== pgm, Phosphoglucomutase in Yersinia pestis [A0A5P8YI21] ==

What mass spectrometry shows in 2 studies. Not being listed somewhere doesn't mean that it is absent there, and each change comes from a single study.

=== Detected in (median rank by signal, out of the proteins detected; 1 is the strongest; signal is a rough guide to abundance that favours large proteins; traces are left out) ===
* cultured cells — #250 of 1600 (1 study)
* flea proventriculus (Yersinia pestis with Xenopsylla cheopis) — #470 of 1300 (1 study)

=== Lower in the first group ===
* Yersinia pestis KIM10+ grown in LB broth at 21 °C to mid-exponential phase | hdfR deletion vs wild type, grown at 21 °C | 1.6× (n=5)
* Yersinia pestis KIM10+ grown in LB broth at 37 °C to mid-exponential phase | hdfR deletion vs wild type, grown at 37 °C | 1.5× (n=5)